COQ10B, coenzyme Q10 homolog B (S. cerevisiae) in Sus scrofa

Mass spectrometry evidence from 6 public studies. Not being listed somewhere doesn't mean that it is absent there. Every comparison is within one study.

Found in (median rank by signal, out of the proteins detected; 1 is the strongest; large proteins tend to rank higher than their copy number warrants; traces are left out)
* heart: no. 860 of 2400 (1 study)
* right ventricle: no. 1400 of 5000 (1 study)
* right atrium: no. 1600 of 5200 (1 study)
* left atrium: no. 1700 of 5200 (1 study)
* left ventricle: no. 1700 of 5000 (1 study)
* anterior pituitary cells: no. 2100 of 6400 (1 study)
* heart left ventricle: no. 1800 of 3500 (1 study)
* kidney: no. 2300 of 3300 (1 study)
* cecum: no. 2500 of 3500 (1 study)